PA14_61990 (Chromosome partitioning protein ParA) in Pseudomonas aeruginosa

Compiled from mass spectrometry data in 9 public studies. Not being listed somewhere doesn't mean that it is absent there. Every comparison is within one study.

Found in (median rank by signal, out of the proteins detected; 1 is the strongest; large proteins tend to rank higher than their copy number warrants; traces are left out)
- cultured cells; no. 740 of 2500 (8 studies, middle half 420 to 860)

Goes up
- nutrient-replete growth vs 48 h nitrogen starvation, in Pseudomonas aeruginosa UCBPP-PA14 cells in MOPS minimal medium: 12× (n=4)
- 3 h vs 1 h of growth, in Pseudomonas aeruginosa PA14 liquid cultures: 1.8× (n=4)

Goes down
- 24 h carbon starvation (after nitrogen starvation) vs 48 h nitrogen starvation, in Pseudomonas aeruginosa UCBPP-PA14 cells in MOPS minimal medium: 1.7× (n=4)